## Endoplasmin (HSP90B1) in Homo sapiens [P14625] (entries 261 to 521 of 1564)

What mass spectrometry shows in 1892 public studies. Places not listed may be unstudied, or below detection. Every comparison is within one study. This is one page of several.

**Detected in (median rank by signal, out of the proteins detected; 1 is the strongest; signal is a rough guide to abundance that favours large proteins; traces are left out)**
* KG-1a cells [no. 37 of 6000 (1 study)]
* temporal artery [no. 31 of 4200 (1 study)]
* induced pluripotent stem cells [no. 40 of 7000 (20 studies, middle half 33 to 60)]
* iPSC-derived neuronal cells [no. 42 of 7600 (1 study)]
* CD34+ bone marrow cells [no. 31 of 4100 (1 study)]
* HCCLM3 cells [no. 37 of 5800 (1 study)]
* C-28/I2 cells [no. 30 of 3800 (1 study)]
* dermal fibroblasts [no. 36 of 5300 (10 studies, middle half 28 to 41)]
* kidney endothelial cells [no. 45 of 8500 (1 study)]
* dermal microvascular endothelial cells [no. 40 of 6700 (2 studies, 33 to 47)]
* 293T cells (Homo sapiens with Severe acute respiratory syndrome coronavirus 2) [no. 43 of 7600 (1 study)]
* bone marrow stromal stem cells [no. 30 of 3700 (1 study)]
* HL-60 cells [no. 34 of 4600 (6 studies, 14 to 250)]
* H4 cells [no. 36 of 5100 (1 study)]
* H1299 cells [no. 43 of 7300 (3 studies, 26 to 200)]
* H1944 cells [no. 26 of 2700 (1 study)]
* myospheres [no. 25 of 2500 (1 study)]
* meibomian gland carcinoma cells [no. 31 of 3800 (1 study)]
* colon mucosa [no. 31 of 3700 (4 studies, 13 to 85)]
* proximal colon [no. 20 of 1600 (1 study)]
* SGBS preadipocytes [no. 26 of 2600 (1 study)]
* cerebral organoids [no. 40 of 6100 (7 studies, 10 to 250)]
* pancreatic tumor epithelium [no. 29 of 3200 (1 study)]
* pelvis [no. 38 of 5400 (1 study)]
* dental pulp stem cells [no. 34 of 4400 (1 study)]
* astrocytes [no. 33 of 4000 (3 studies, 15 to 42)]
* 1BR3-hTERT cells [no. 45 of 7400 (1 study)]
* LNCaP cells [no. 37 of 5000 (8 studies, middle half 25 to 52)]
* A549-hACE2 cells (Homo sapiens with Severe acute respiratory syndrome coronavirus 2) [no. 43 of 6700 (1 study)]
* PC-3 and PC-3M cells [no. 27 of 2600 (1 study)]
* neural progenitor cells [no. 40 of 5700 (5 studies, 6 to 150)]
* vertebra [no. 40 of 5700 (1 study)]
* cultured adipocytes [no. 41 of 6000 (1 study)]
* ACH-3P cells [no. 27 of 2600 (1 study)]
* NALM-6 cells [no. 48 of 8100 (1 study)]
* endothelial cells [no. 28 of 2700 (2 studies, 24 to 31)]
* H9 embryonic stem cells [no. 36 of 4600 (1 study)]
* tumor-associated macrophages [no. 36 of 4700 (2 studies, 34 to 39)]
* glioblastoma stem cells [no. 29 of 2900 (2 studies, 16 to 42)]
* SCC61 cells [no. 31 of 3300 (1 study)]
* C3A cells [no. 32 of 3400 (1 study)]
* UPMM3 cells [no. 31 of 3200 (1 study)]
* MDA-MB-468 cells [no. 41 of 5600 (5 studies, 35 to 54)]
* U1 cells (Homo sapiens with Human immunodeficiency virus 1) [no. 44 of 6400 (1 study)]
* nasal mucosa [no. 27 of 2400 (2 studies, 25 to 29)]
* A549-hACE2 cells [no. 45 of 6700 (1 study)]
* OSU-CLL cells [no. 16 of 840 (1 study)]
* AGS cells [no. 40 of 5300 (3 studies, 33 to 43)]
* DAOY cells [no. 42 of 5900 (2 studies, 36 to 49)]
* embryonic stem cells [no. 46 of 7100 (6 studies, 22 to 240)]
* hTERT RPE-1 cells [no. 47 of 7100 (3 studies, 24 to 57)]
* MDA-MB-231 cells [no. 36 of 4100 (40 studies, middle half 27 to 52)]
* ReN-derived astrocytes [no. 27 of 2300 (1 study)]
* pancreatic tumor [no. 40 of 5100 (4 studies, 20 to 59)]
* LPS141 cells [no. 46 of 6600 (1 study)]
* cervical squamous cell carcinoma cells [no. 45 of 6300 (1 study)]
* 2102Ep cells [no. 32 of 3200 (1 study)]
* colorectal cancer organoids [no. 38 of 4600 (4 studies, 20 to 57)]
* SU-DIPGXIII cells [no. 29 of 2600 (1 study)]
* trophectoderm-like cells [no. 53 of 8600 (1 study)]
* OVCAR-3 cells [no. 49 of 7300 (3 studies, 37 to 120)]
* 451Lu cells [no. 36 of 4000 (1 study)]
* lung adenocarcinoma cells [no. 43 of 5600 (3 studies, 8 to 54)]
* iPSC-derived endothelial cells [no. 47 of 6700 (1 study)]
* HFFF2 cells [no. 47 of 6700 (1 study)]
* SUIT-2.028 cells [no. 24 of 1700 (1 study)]
* CD8+ CAR-T cells [no. 46 of 6400 (1 study)]
* HEL92.1.7 cells [no. 44 of 5800 (1 study)]
* SW1710 cells [no. 29 of 2500 (1 study)]
* OV231 cells [no. 49 of 7200 (1 study)]
* RERF-LC-KJ cells [no. 33 of 3300 (1 study)]
* SCC-25 cells [no. 33 of 3300 (1 study)]
* endometrial organoids [no. 19 of 1100 (1 study)]
* SET-2 cells [no. 45 of 5900 (1 study)]
* peripheral blood leukemia cells [no. 44 of 5600 (3 studies, 37 to 46)]
* hepatocytes [no. 35 of 3500 (7 studies, 16 to 120)]
* CFPAC-1 cells [no. 28 of 2200 (2 studies, 20 to 35)]
* A549 cells (Homo sapiens with Influenza A virus) [no. 50 of 7100 (4 studies, 42 to 120)]
* HMy2.C1R cells [no. 52 of 7700 (1 study)]
* HCT116 cells [no. 43 of 5300 (33 studies, middle half 30 to 59)]
* T-ALL cells [no. 41 of 4800 (2 studies, 40 to 42)]
* THP-1 macrophages [no. 41 of 4800 (11 studies, middle half 24 to 110)]
* skeletal muscle organoids [no. 18 of 920 (1 study)]
* tumor [no. 47 of 6200 (1 study)]
* AC16 cells [no. 48 of 6500 (2 studies, 10 to 86)]
* breast cell lines [no. 29 of 2300 (1 study)]
* primary hepatocytes [no. 42 of 4900 (3 studies, 35 to 87)]
* A549 cells (Homo sapiens with Simian adenovirus Y25 with Severe acute respiratory syndrome coronavirus 2) [no. 48 of 6400 (1 study)]
* MDA-MB-231-LM2 cells [no. 45 of 5600 (1 study)]
* SK-N-BE(2) cells (Homo sapiens with Human alphaherpesvirus 3) [no. 45 of 5600 (1 study)]
* A1847 cells [no. 40 of 4400 (1 study)]
* honeycomb cyst airway [no. 36 of 3500 (1 study)]
* iPSC-derived cardiomyocyte differentiation culture [no. 40 of 4400 (1 study)]
* SW1990 cells [no. 51 of 7000 (1 study)]
* ascending colon [no. 29 of 2300 (1 study)]
* A375 cells [no. 46 of 5600 (16 studies, middle half 23 to 64)]
* WPMY-1 cells [no. 34 of 3100 (1 study)]
* A549 cells (Homo sapiens with Human adenovirus C serotype 5) [no. 46 of 5600 (1 study)]
* iPSC-derived cortical neurons [no. 46 of 5500 (2 studies, 34 to 57)]
* MNT-1 cells [no. 47 of 5800 (2 studies, 23 to 71)]
* SK-OV-3 cells [no. 41 of 4400 (4 studies, 33 to 110)]
* embryoid bodies [no. 53 of 7200 (1 study)]
* U2OS cells [no. 46 of 5400 (17 studies, middle half 26 to 76)]
* kidney tubulointerstitium [no. 52 of 6800 (1 study)]
* Huh7 cells (Homo sapiens with Poliovirus) [no. 27 of 1800 (1 study)]
* keratinocytes [no. 41 of 4100 (6 studies, 27 to 64)]
* NCI-H838 cells [no. 36 of 3100 (1 study)]
* liver [no. 44 of 4700 (21 studies, middle half 28 to 66)]
* THP-1 cells [no. 43 of 4400 (17 studies, middle half 22 to 72)]
* prostate tumor xenograft [no. 25 of 1500 (1 study)]
* AsPC-1 cells [no. 41 of 4000 (3 studies, 40 to 49)]
* low-grade serous ovarian cancer cells [no. 38 of 3400 (1 study)]
* Caco-2 cells [no. 44 of 4500 (7 studies, 23 to 72)]
* KG-1 cells [no. 51 of 6000 (1 study)]
* JHOC-5 cells [no. 54 of 6900 (2 studies, 29 to 80)]
* UPMM2 cells [no. 36 of 3000 (1 study)]
* LGG275 astrocytoma cells [no. 48 of 5300 (1 study)]
* peripheral blood AML blasts [no. 49 of 5500 (1 study)]
* maternal-fetal contact region [no. 23 of 1200 (1 study)]
* HEL cells [no. 49 of 5500 (1 study)]
* 293T cells [no. 48 of 5400 (2 studies, 38 to 59)]
* RPE1 cells [no. 36 of 3000 (6 studies, 20 to 49)]
* aortic smooth muscle cells [no. 48 of 5300 (1 study)]
* H4 neuroglioma cells [no. 39 of 3500 (1 study)]
* A549 cells [no. 52 of 6100 (32 studies, middle half 36 to 68)]
* NUGC-4 cells [no. 32 of 2300 (1 study)]
* VL-17A cells [no. 52 of 6100 (1 study)]
* CD4+ CAR-T cells [no. 48 of 5100 (1 study)]
* iPS cells [no. 39 of 3400 (5 studies, 33 to 100)]
* NCI-H1650 cells [no. 39 of 3300 (1 study)]
* epithelium overlying fibroblastic foci [no. 34 of 2500 (1 study)]
* U251 cells [no. 50 of 5400 (3 studies, 36 to 79)]
* BT12 cells [no. 33 of 2400 (1 study)]
* MO3.13 cells [no. 28 of 1700 (4 studies, 12 to 130)]
* brown adipocytes [no. 38 of 3100 (1 study)]
* MelJuSo cells [no. 49 of 5000 (2 studies, 24 to 74)]
* UM-UC-3 cells [no. 44 of 4100 (2 studies, 32 to 57)]
* colorectal adenoma [no. 50 of 5200 (2 studies, 45 to 55)]
* iPSC-derived microglia [no. 48 of 4800 (4 studies, 23 to 89)]
* QBI-293 cells [no. 58 of 7000 (1 study)]
* OVSAHO cells [no. 49 of 5000 (1 study)]
* HEK293A cells [no. 46 of 4400 (1 study)]
* THP-1 cells (Homo sapiens with Semliki Forest virus) [no. 49 of 4900 (1 study)]
* NCI-H23 cells [no. 52 of 5400 (2 studies, 33 to 70)]
* neuroblastoma cells [no. 28 of 1600 (3 studies, 19 to 28)]
* LX-2 cells [no. 60 of 7300 (2 studies, 33 to 88)]
* Mono-Mac-6 cells [no. 55 of 6000 (1 study)]
* SK-MEL-2 cells [no. 58 of 6600 (1 study)]
* podocytes [no. 37 of 2700 (2 studies, 33 to 41)]
* HAP1 cells [no. 60 of 7000 (11 studies, middle half 26 to 90)]
* intrahepatic cholangiocarcinoma cell lines [no. 37 of 2700 (1 study)]
* choroid plexus organoids [no. 57 of 6300 (1 study)]
* EOL-1 cells [no. 55 of 5900 (1 study)]
* iPSC-derived cardiomyocytes [no. 49 of 4600 (8 studies, middle half 34 to 81)]
* HCC827 cells [no. 48 of 4500 (2 studies, 19 to 78)]
* QH cells [no. 43 of 3500 (1 study)]
* colon [no. 43 of 3500 (10 studies, middle half 28 to 86)]
* Patu-T cells [no. 38 of 2800 (1 study)]
* A431/CCKBR cells [no. 43 of 3500 (1 study)]
* A549-ACE2 cells (Homo sapiens with Severe acute respiratory syndrome coronavirus 2) [no. 55 of 5700 (3 studies, 30 to 150)]
* RT-112 cells [no. 37 of 2600 (2 studies, 34 to 40)]
* medulloblastoma [no. 64 of 7700 (2 studies, 56 to 72)]
* SeAx cells [no. 43 of 3500 (1 study)]
* A549-ACE2 cells [no. 55 of 5700 (3 studies, 25 to 150)]
* OCI-AML5 cells [no. 56 of 5900 (1 study)]
* SW620 cells [no. 52 of 5000 (6 studies, 34 to 87)]
* PL-21 cells [no. 56 of 5700 (1 study)]
* kidney tubules [no. 52 of 5000 (1 study)]
* WM-266-4 cells [no. 37 of 2500 (1 study)]
* medulla-derived Silk-Ovarioids [no. 18 of 580 (1 study)]
* BT40 cells [no. 51 of 4600 (1 study)]
* PSN1 cells [no. 71 of 8900 (1 study)]
* BT-20 cells [no. 59 of 6000 (2 studies, 12 to 110)]
* pancreatic cancer cell lines [no. 45 of 3500 (1 study)]
* SW480 cells [no. 62 of 6700 (8 studies, middle half 40 to 88)]
* bone marrow mesenchymal progenitor cells [no. 45 of 3500 (1 study)]
* hepatocyte-like cells [no. 44 of 3300 (1 study)]
* monocytes [no. 42 of 2900 (4 studies, 33 to 57)]
* HPNE cells [no. 40 of 2600 (2 studies, 34 to 45)]
* HFF cells infected with parasites (Toxoplasma gondii with Homo sapiens) [no. 49 of 4000 (1 study)]
* bone marrow leukemic blasts [no. 36 of 2200 (1 study)]
* H1688 cells [no. 36 of 2200 (1 study)]
* HPDE cells [no. 39 of 2500 (1 study)]
* peripheral blood mononuclear cells [no. 60 of 5900 (5 studies, 19 to 130)]
* iPSC-derived neurons [no. 64 of 6800 (6 studies, 35 to 100)]
* HFF-1 cells (Homo sapiens with Monkeypox virus) [no. 43 of 3000 (1 study)]
* C1R cells [no. 37 of 2200 (1 study)]
* Tig120 fibroblasts [no. 46 of 3500 (1 study)]
* lung microvascular endothelial cells [no. 53 of 4600 (1 study)]
* pelvis bone marrow [no. 58 of 5500 (1 study)]
* monocyte-derived macrophages [no. 46 of 3400 (11 studies, middle half 34 to 66)]
* HCC1937 cells [no. 50 of 4100 (1 study)]
* vertebra bone marrow [no. 58 of 5400 (1 study)]
* Flp-In 293 cells [no. 69 of 7700 (1 study)]
* myotubes [no. 40 of 2500 (3 studies, 23 to 68)]
* cytotrophoblast progenitor cells [no. 43 of 2900 (1 study)]
* VM-Cub-1 cells [no. 39 of 2400 (1 study)]
* MOLT-4 cells [no. 60 of 5600 (2 studies, 40 to 79)]
* KGN cells [no. 51 of 4100 (3 studies, 32 to 70)]
* glioma stem cells [no. 67 of 7000 (3 studies, 51 to 78)]
* MKL-1 cells (Homo sapiens with Merkel cell polyomavirus) [no. 50 of 3900 (1 study)]
* colorectal tumor [no. 51 of 4000 (5 studies, 11 to 78)]
* MCF10A cells [no. 47 of 3400 (11 studies, middle half 43 to 56)]
* monocytes (Homo sapiens with Zika virus) [no. 43 of 2800 (1 study)]
* HPAF-II cells [no. 42 of 2700 (3 studies, 34 to 44)]
* mature monocyte-derived dendritic cells [no. 50 of 3800 (1 study)]
* A549 cells (Homo sapiens with Severe acute respiratory syndrome coronavirus 2) [no. 52 of 4100 (4 studies, 28 to 80)]
* OCI-AML3 cells [no. 54 of 4300 (3 studies, 43 to 200)]
* BE(2)-C cells [no. 61 of 5400 (2 studies)]
* U-937 cells [no. 58 of 4900 (7 studies, 28 to 200)]
* pheochromocytoma cells [no. 50 of 3600 (1 study)]
* prostate cancer organoids [no. 70 of 7100 (1 study)]
* bronchial epithelial cells (Homo sapiens with Severe acute respiratory syndrome coronavirus 2) [no. 61 of 5400 (1 study)]
* occipital artery [no. 54 of 4200 (1 study)]
* HEK293 cells [no. 60 of 5200 (53 studies, middle half 35 to 95)]
* nasal epithelium ALI culture (Homo sapiens with Severe acute respiratory syndrome coronavirus 2) [no. 55 of 4300 (1 study)]
* Panc 10.05 cells [no. 62 of 5500 (1 study)]
* HFF-1 cells [no. 58 of 4700 (4 studies, 19 to 82)]
* iPSC-derived macrophages [no. 56 of 4500 (4 studies, 26 to 170)]
* kidney cortex [no. 47 of 3100 (3 studies, 28 to 61)]
* Merkel cell carcinoma xenograft tumor (Homo sapiens with Mus musculus) [no. 87 of 11000 (1 study)]
* PL45 cells [no. 42 of 2500 (1 study)]
* adipocytes [no. 52 of 3700 (2 studies, 47 to 56)]
* craniopharyngioma [no. 51 of 3600 (1 study)]
* mature scar [no. 32 of 1400 (1 study)]
* pancreatic stellate cells [no. 44 of 2600 (2 studies, 23 to 65)]
* microglia [no. 73 of 7200 (1 study)]
* Huh7 xenograft tumor (Homo sapiens with Mus musculus) [no. 57 of 4400 (1 study)]
* foreskin fibroblasts [no. 47 of 3000 (3 studies, 27 to 50)]
* synovial fibroblasts [no. 40 of 2200 (3 studies, 20 to 88)]
* A431 cells [no. 68 of 6200 (4 studies, 8 to 100)]
* LM3 cells [no. 63 of 5300 (1 study)]
* nasal epithelium ALI culture [no. 57 of 4300 (1 study)]
* cardiac microtissue [no. 50 of 3300 (1 study)]
* MM6 cells [no. 67 of 5900 (1 study)]
* HCC38 cells [no. 27 of 960 (1 study)]
* BxPC-3 cells [no. 46 of 2800 (4 studies, 36 to 65)]
* cortex-derived Silk-Ovarioids [no. 21 of 580 (1 study)]
* glioblastoma tumor [no. 49 of 3100 (1 study)]
* patient-derived glioblastoma cells [no. 56 of 4100 (1 study)]
* MCF7 and T47D cells [no. 76 of 7400 (1 study)]
* skin tumor [no. 52 of 3500 (2 studies, 22 to 83)]
* articular chondrocytes [no. 56 of 4000 (2 studies, 41 to 71)]
* skeletal muscle myotubes [no. 52 of 3400 (2 studies, 32 to 72)]
* SK-N-BE(2) cells [no. 72 of 6600 (2 studies, 38 to 110)]
* medulloblastoma tumor [no. 81 of 8300 (1 study)]
* SiHa cells (Homo sapiens with Human papillomavirus type 16) [no. 56 of 3900 (1 study)]
* MIA PaCa-2 cells [no. 64 of 5100 (13 studies, middle half 59 to 120)]
* U-87 MG cells [no. 64 of 5200 (4 studies, 29 to 88)]
* UMRC-2 cells [no. 44 of 2400 (1 study)]
* endometrial stromal cells [no. 32 of 1300 (1 study)]
* SKM-1 cells [no. 70 of 6000 (1 study)]
* H292 cells [no. 37 of 1700 (1 study)]
* bronchial epithelial cells (Homo sapiens with Severe acute respiratory syndrome-related coronavirus) [no. 67 of 5400 (1 study)]
* OE33 cells [no. 62 of 4600 (2 studies, 31 to 92)]
* OVCAR-8 cells [no. 71 of 6000 (3 studies, 12 to 120)]
* DU145 cells [no. 72 of 6200 (2 studies, 53 to 91)]
* liver metastasis [no. 77 of 7000 (1 study)]
* bone marrow [no. 57 of 3800 (2 studies, 52 to 62)]
* pancreatic cancer cells [no. 73 of 6300 (3 studies, 11 to 86)]
* A2780 cells [no. 79 of 7300 (3 studies, 44 to 110)]